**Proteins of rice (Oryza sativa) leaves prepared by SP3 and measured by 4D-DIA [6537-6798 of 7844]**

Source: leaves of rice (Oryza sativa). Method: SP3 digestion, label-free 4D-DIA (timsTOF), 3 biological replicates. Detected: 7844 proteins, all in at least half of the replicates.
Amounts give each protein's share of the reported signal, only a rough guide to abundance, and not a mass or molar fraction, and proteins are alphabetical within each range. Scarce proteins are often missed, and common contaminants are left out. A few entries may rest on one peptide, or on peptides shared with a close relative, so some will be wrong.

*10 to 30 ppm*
symbol,accession,description
ACBP1,Q84SC3,Acyl-CoA-binding domain-containing protein 1
AMT1-1,Q7XQ12,Ammonium transporter 1 member 1
AMT2-1,Q84KJ7,Ammonium transporter 2 member 1
AMY2A,Q0D9J1,Alpha-amylase isozyme 2A
B1114D08.10-1,A0A0P0X4S9,aspartate kinase
B1189A09.43,A0A0P0UZ29,Uncharacterized protein
BGLU18,Q7XSK0,Beta-glucosidase 18
BOP1,Q0D6V7,Ribosome biogenesis protein BOP1 homolog
CBL1,Q7XC27,Calcineurin B-like protein 1
CLPB1,Q6F2Y7,Chaperone protein ClpB1
FTIP1,Q69T22,FT-interacting protein 1
FTSH9,A2ZVG7,"ATP-dependent zinc metalloprotease FTSH 9, chloroplastic/mitochondrial"
GF14G,Q5QNB8,14-3-3-like protein GF14-G
GRXS1,Q0JQ97,"Monothiol glutaredoxin-S1, mitochondrial"
H2B.7/H2B.5/H2B.4/…,Q7GBK0,Histone H2B.7
HRL,E6Y8C3,HRL protein
HXK8,Q1WM15,Hexokinase-8
ISA2,Q6AU80,"Isoamylase 2, chloroplastic"
LAC7,Q5N7B4,Laccase-7
LOC_Os03g11240,Q10Q39,"Nucleotidyltransferase domain containing protein, expressed"
LOC_Os03g22900,Q10LF6,Chromatin-remodeling ATPase INO80
LOC_Os03g31594,Q10J83,"JmjC domain containing protein, expressed"
LOC_Os10g31080,Q7XDX3,"Retrotransposon protein, putative, Ty1-copia subclass"
LOC_Os11g25860,A0A0N7KSV6,Os11g0445300 protein
LSM8,A0A0P0WRT3,U6 snRNA-associated Sm-like protein LSm8
MST6,Q6Z401,Sugar transport protein MST6
MYBS3,Q7XC57,Transcription factor MYBS3
NRAT1,Q6ZG85,Metal transporter NRAT1
OJ1003_C06.101,Q69WG4,Uncharacterized protein
OJ1014_H11.8,Q6ZKW0,non-specific serine/threonine protein kinase
OJ1066_B03.125,B9FZ48,DNA topoisomerase I
OJ1112_G06.34,A0A0P0VR26,Ankyrin repeat protein-like
OJ1118_D07.29,A3BGB9,OsLRK1(Receptor-type protein kinase)
OJ1349_D05.117,A0A0P0XBR1,Os08g0152600 protein
OJ1548_F12.14,A0A8J8Y8H2,Ribonucleoside-diphosphate reductase
OJ1612_A04.102,A0A0P0X766,Os07g0546100 protein
OJ1612_A04.113,Q0IT01,60S ribosomal protein L38
OJ1656_E11.137,Q0D894,Os07g0175600 protein
OJ1705_C03.129,A3BSM0,Os08g0377500 protein
OJ1714_H10.131,B9G5J1,Os07g0161000 protein
Os01g0120300,B9EZ91,leucine--tRNA ligase
Os01g0172200,Q5VQL1,DEAD-box ATP-dependent RNA helicase 14
Os01g0233000,Q0JPA6,Salt stress root protein RS1
Os01g0265900,A0A0P0V0P5,Os01g0265900 protein
Os01g0534800,A0A0P0V3P8,Os01g0534800 protein
Os01g0585300,A0A8J8XD30,Os01g0585300 protein
Os01g0626300,A0A0P0V5F6,Os01g0626300 protein
Os01g0731100,A0A8J8Y2W7,Infection-related protein
Os01g0742000,A2ZXP3,Os01g0742000 protein
Os01g0749000,A0A0P0V880,Lipoprotein-like
Os01g0754200,A0A9K3Y7P4,"1,3-beta-glucan synthase"
Os01g0759900,A0A8J8XFB2,Os01g0759900 protein
Os01g0833800,A0A0P0VA90,Os01g0833800 protein
Os01g0851400,Q8LQ36,Putative ataxin-3 homolog
Os01g0882300,A0A0P0VBF2,Probable magnesium transporter
Os01g0919600,A0A0P0VC07,Lysine ketoglutarate reductase trans-splicing related 1-like
Os01g0948500,A0A0N7KEE8,Armadillo repeat-containing protein-like
Os01g0967900,B9EWY1,aspartyl aminopeptidase
Os02g0139100,B9F2M5,Os02g0139100 protein
Os02g0150100,Q0E3X4,DEAD-box ATP-dependent RNA helicase 35A
Os02g0180500,A3A3T3,Chorismate mutase
Os02g0186800,A3A3X5,Cytochrome P450
Os02g0219700,A0A5S6RBC4,Os02g0219700 protein
Os02g0520750,Q6H4N0,Probable glucuronosyltransferase Os02g0520750
Os02g0531600,A3A7L6,Cen-like protein
Os02g0593700,Q0DZX2,Os02g0593700 protein
Os02g0605600,B9F0Z1,Os02g0605600 protein
Os02g0637000,Q6H5X0,Putative ripening-related protein 2
Os02g0653400,A0A5S6R7Q1,Os02g0653400 protein
Os02g0706500,Q6YV37,Os02g0706500 protein
Os02g0768200,A0A0P0VQ84,Os02g0768200 protein
Os03g0121200,Q0DVN1,Peroxidase
Os03g0156500,A0A0P0VT59,Os03g0156500 protein
Os03g0180700,B9F5I4,Os03g0180700 protein
Os03g0183800,A3AEV0,Os03g0183800 protein
Os03g0201100,Q0DU79,Os03g0201100 protein
Os03g0213800,A0A8J8YGW5,Os03g0213800 protein
Os03g0228400,Q0DTS3,AP complex subunit sigma
Os03g0248200,A0A8J8YFK9,Os03g0248200 protein
Os03g0285900,B9F7Q3,Os03g0285900 protein
Os03g0332900,A0A8J8Y4R7,Os03g0332900 protein
Os03g0378200,A0A8J8Y230,Os03g0378200 protein
Os03g0431100,Q75KQ4,Expressed protein
Os03g0698350,A0A0P0W280,Os03g0698350 protein
Os03g0749800,A0A8J8YJX6,Os03g0749800 protein
Os03g0767500,Q7Y0D4,"Thioredoxin-like protein HCF164, chloroplastic"
Os03g0767600,B9F5W4,Os03g0767600 protein
Os03g0781400,A0A8J8YD96,ribose-5-phosphate isomerase
Os03g0801800,B9F6I3,Os03g0801800 protein
Os03g0836400,A3APH4,Harpin inducing protein
Os03g0840900,A0A0P0W5D0,Os03g0840900 protein
Os03g0851000,B9F7M2,Nascent polypeptide-associated complex subunit beta
Os03g0853700,A3APV6,Expressed protein
Os04g0165600,B9FDM2,Mitochondrial inner membrane protease subunit 2
Os04g0403701,Q7XVF9,Probable protein phosphatase 2C 39
Os04g0409500,A0A0P0WA10,Os04g0409500 protein
Os04g0430600,A0A0P0WAK0,Os04g0430600 protein
Os04g0438101,A0A0N7KJ36,Os04g0438101 protein
Os04g0445200,A0A8J8XBC6,Os04g0445200 protein
Os04g0507900,A3AVF4,methylated diphthine methylhydrolase
Os04g0510400,A3AVH5,DEAD-box ATP-dependent RNA helicase 13
Os04g0559400,A0A5S6RAM9,Branched-chain-amino-acid aminotransferase
Os04g0567700,A3AWI0,OSJNBa0005N02.9 protein
Os04g0626900,A0A0P0WF83,Os04g0626900 protein
Os04g0660500,A0A0P0WG58,OSJNBa0015K02.14 protein
Os04g0677700,A0A0P0WGD2,Katanin p80 WD40 repeat-containing subunit B1 homolog
Os05g0144100,B9FH64,Os05g0144100 protein
Os05g0149800,B9FMG9,Os05g0149800 protein
Os05g0188100,A0A8J8XYV4,Os05g0188100 protein
Os05g0277300,B9FNM2,Os05g0277300 protein
Os05g0357200,A0A0N7KKL8,Mitochondrial carrier protein
Os05g0390100,A0A0P0WLW3,Os05g0390100 protein
Os05g0424800,A0A0N7KKT4,Probable magnesium transporter
Os05g0432700,Q6I5Z1,Os05g0432700 protein
Os05g0494200,P20907,Cysteine proteinase inhibitor 2
Os05g0547850,C7J224,Cell death-related protein
Os05g0562300,B9FI44,"'putative heat shock protein, hsp40"
Os05g0597200,C7J2W2,Os05g0597200 protein
Os06g0143900,Q5VQ78,Coatomer subunit beta'-1
Os06g0151600,A0A0N7KLJ5,Os06g0151600 protein
Os06g0155300,A3B8I6,Os06g0155300 protein
Os06g0164100,Q0DEA8,Serine/threonine-protein phosphatase
Os06g0168800,B9FRQ8,Os06g0168800 protein
Os06g0219800,A0A0P0WU41,Serine/threonine-protein phosphatase 2A activator
Os06g0308800,A0A0N7KLZ9,LYST-interacting protein LIP5
Os06g0606900,A0A0P0WYM2,Os06g0606900 protein
Os06g0638300,A3A3X8,Os06g0638300 protein
Os06g0665000,A0A0N7KMJ9,ALA-interacting subunit
Os06g0704400,A0A0P0X0X5,Os06g0704400 protein
Os06g0711100,A0A0P0X0W9,Os06g0711100 protein
Os06g0711900,A0A0P0X183,Os06g0711900 protein
Os06g0731800,Q5Z402,Clathrin light chain 2
Os07g0120600,A0A0P0X1Z1,Os07g0120600 protein
Os07g0166600,C7J524,Small nuclear ribonucleoprotein-associated protein
Os07g0185300,Q0D844,Os07g0185300 protein
Os07g0196200,A3BHI1,Os07g0196200 protein
Os07g0232200,B9FWA5,Flavohemoprotein b5/b5R-like
Os07g0283200,B7EZJ3,Os07g0283200 protein
Os07g0548800,B7F609,Os07g0548800 protein
Os07g0553633,A3BL05,Receptor-like serine/threonine-protein kinase
Os07g0682400,Q0D3J9,Zinc finger CCCH domain-containing protein 53
Os08g0127700,Q6ZK48,Pre-mRNA-splicing factor SLU7
Os08g0151400,B9FZ34,Small nuclear ribonucleoprotein E
Os08g0170900,A3BQ28,Cullin 3B
Os08g0187700,A0A0P0XCK2,Os08g0187700 protein
Os08g0205800,A3BQM3,Os08g0205800 protein
Os08g0343300,A3BS58,Os08g0343300 protein
Os08g0398300,B9G0R9,Os08g0398300 protein
Os08g0416100,A3BT52,DEAD-box ATP-dependent RNA helicase 29
Os08g0485700,B9G1H5,Os08g0485700 protein
Os08g0521800,A3BUY4,Os08g0521800 protein
Os08g0522500,A3BUY9,chitinase
Os08g0566600,A0A0P0XK08,Os08g0566600 protein
Os09g0103600,A0A0P0XID9,Pre-mRNA-splicing factor 38
Os09g0108600,Q0J3I6,Os09g0108600 protein
Os09g0268800,A0A0P0XJ87,Os09g0268800 protein
Os09g0394100,A0A0P0XLX2,"Malonyl-CoA decarboxylase, mitochondrial (MCD)"
Os09g0433300,A0A0P0XMG4,Hexosyltransferase
Os09g0463700,A0A0P0XNM9,AT hook-containing MAR-binding protein
Os09g0506000,A0A0N7KR28,Purple acid phosphatase
Os09g0540900,A0A0P0XR18,Os09g0540900 protein
Os10g0138100,Q7XH05,Probable aldehyde oxidase 1
Os10g0162856,A0A0P0XSB0,Os10g0162856 protein
Os10g0484700,A0A8J8XC12,Os10g0484700 protein
Os10g0510700,A0A0P0XWQ9,Os10g0510700 protein
Os10g0563400,B9G711,Os10g0563400 protein
Os10g0564200,A0A5S6R9J4,Os10g0564200 protein
Os11g0145700,A0A0P0XYP4,Os11g0145700 protein
Os11g0608300,B7FA48,Os11g0608300 protein
Os12g0480000,B9GD49,S-acyltransferase
Os12g0486900,Q0INA8,Os12g0486900 protein
Os12g0514000,Q0IN18,Os12g0514000 protein
Os12g0583000,A3CIV6,"GDP-Man:Man(3)GlcNAc(2)-PP-Dol alpha-1,2-mannosyltransferase"
OSJNBa0010I09.2,Q7G7G5,Os03g0777500 protein
OSJNBa0032G11.11,A0A0P0W5C8,Poly(ADP-ribose) glycohydrolase
OSJNBa0052F07.18,B9F6H5,DNA-binding protein
OSJNBa0061C08.3,Q7DNB2,Small ribosomal subunit protein uS15c
OSJNBa0067K08.7,Q7XUK0,OSJNBa0067K08.7 protein
OSJNBb0022F23.5,Q7XR25,OSJNBb0022F23.5 protein
OsJ_00643,B9ETI1,Spatacsin C-terminal domain-containing protein
OsJ_01028,B9EUK2,K Homology domain-containing protein
OsJ_01503,A2ZSE3,FAD dependent oxidoreductase domain-containing protein
OsJ_01779,B9EWS0,[RNA-polymerase]-subunit kinase
OsJ_02582,A2ZVC0,Uncharacterized protein
OsJ_02609,A2ZVE4,Protein kinase domain-containing protein
OsJ_04445,A3A0M5,Alpha/beta hydrolase fold-3 domain-containing protein
OsJ_05198,B9F276,RING-type domain-containing protein
OsJ_06335,B9F542,Uncharacterized protein
OsJ_06690,B9EZY0,C2 domain-containing protein
OsJ_07023,B9F0D7,Mitochondrial fission protein ELM1
OsJ_07428,B9F0Y4,BHLH domain-containing protein
OsJ_08818,A0A8J8YK15,Diphthine--ammonia ligase
OsJ_08918,B9F4J6,Uncharacterized protein
OsJ_09100,A3ADA1,C2 NT-type domain-containing protein
OsJ_09291,A3ADS9,Protein kinase domain-containing protein
OsJ_09397,B9FB19,Uncharacterized protein
OsJ_09667,A3AET8,SAC domain-containing protein
OsJ_10435,B9F7R2,Uncharacterized protein
OsJ_10480,A3AGZ4,Uncharacterized protein
OsJ_10749,B9F8B5,valine--tRNA ligase
OsJ_10849,B9F8G3,Guanosine nucleotide diphosphate dissociation inhibitor
OsJ_11243,B9F8Z4,ATP-dependent Clp protease proteolytic subunit
OsJ_11292,B9F921,Phospholipid/glycerol acyltransferase domain-containing protein
OsJ_11545,A0A8J8XD36,MORF/ORRM1/DAG-like MORF domain-containing protein
OsJ_12320,B9FB59,non-specific serine/threonine protein kinase
OsJ_12410,A3AM88,Uncharacterized protein
OsJ_12640,A3AMU1,Protein kinase domain-containing protein
OsJ_12865,A3ANE2,tRNA (guanine(26)-N(2))-dimethyltransferase
OsJ_12876,A3ANF4,MD-2-related lipid-recognition domain-containing protein
OsJ_13016,B9F6K0,Squalene synthase
OsJ_13372,A0A8J8YCI0,Nucleotide-diphospho-sugar transferase domain-containing protein
OsJ_14695,B9FF11,UMP kinase
OsJ_14708,A0A9K3Y8F8,Histone deacetylase
OsJ_14995,A0A8J8XV81,Uncharacterized protein
OsJ_15097,A3AUM5,Peroxidase
OsJ_15215,A0A8J8XIB8,Protein-L-isoaspartate O-methyltransferase
OsJ_15823,B9FC17,Uncharacterized protein
OsJ_16441,A3AY48,Uncharacterized protein
OsJ_16521,B9FCZ8,Peptidyl-prolyl cis-trans isomerase
OsJ_16607,B9FDA1,RING-type domain-containing protein
OsJ_16689,Q7XPU6,OSJNBa0088H09.10 protein
OsJ_17201,B9FHN4,Golgi apparatus membrane protein TVP23
OsJ_17340,B9FI06,Uncharacterized protein
OsJ_18115,A0A8J8XTR8,Uncharacterized protein
OsJ_19908,B9FR77,Syntaxin of plants 41
OsJ_21252,A3BBG9,Glycosyltransferase
OsJ_22241,B9FQC2,Protein kinase domain-containing protein
OsJ_22612,A3BF98,Protein RER1
OsJ_22796,A3BFS9,Uncharacterized protein
OsJ_25287,B9FUF8,t-SNARE coiled-coil homology domain-containing protein
OsJ_26072,B9FZ46,Uncharacterized protein
OsJ_26954,B9G0F0,BSD domain-containing protein
OsJ_27083,B9G0L5,Coatomer subunit delta
OsJ_27462,B9G146,Defective in cullin neddylation protein
OsJ_29512,B9G3U3,Polygalacturonase
OsJ_29909,B9G4E9,Uncharacterized protein
OsJ_30517,B9G786,S1 motif domain-containing protein
OsJ_32055,A0A8J8YJJ8,C2H2-type domain-containing protein
OsJ_32153,B9G6L9,Cytochrome P450
OsJ_32879,A0A8J8XJZ1,U3 small nucleolar ribonucleoprotein protein MPP10
OsJ_34302,B9GB96,Prefoldin subunit 2
OsJ_35568,B9GCD0,Glutathione transferase
OsJ_36512,A3CIG1,Glycosyltransferase
OsJ_36879,A3CJG3,G-patch domain-containing protein
P0020C11.12-1,A0A0P0VKJ8,Os02g0564200 protein
P0029C06.13-1,A0A0P0WYI8,BRI1-KD interacting protein 118
P0453E03.109,A3BN37,Os07g0661700 protein
P0458H05.113,A0A0P0X792,Os07g0540200 protein
P0472F10.20-1,A0A0P0VK28,ASR2
P0495H05.40-2,B9FVE9,Os07g0138100 protein
P0592C06.129,A0MLT4,DNA-binding protein
P0684C01.7-1,A0A9K3Y791,Protein-lysine N-methyltransferase OsJ_00177
P0692C11.22-1,A0A979HLA1,MAPK activating protein-like
P0705E11.10,A0A0P0XQS9,Uncharacterized protein
RAA1,Q9LGE3,Flowering-promoting factor 1-like protein 1
REM4.1,Q7XII4,Remorin 4.1
RF2b,Q6S4P4,Transcription factor RF2b
RPS26,P49216,Small ribosomal subunit protein eS26
SECY,Q6ZG25,"Preprotein translocase subunit SECY, chloroplastic"
SIZ1,Q6L4L4,E3 SUMO-protein ligase SIZ1
SS1,Q0DEC8,"Soluble starch synthase 1, chloroplastic/amyloplastic"
STS1,Q10SS2,Transmembrane and coiled-coil domain-containing protein STS1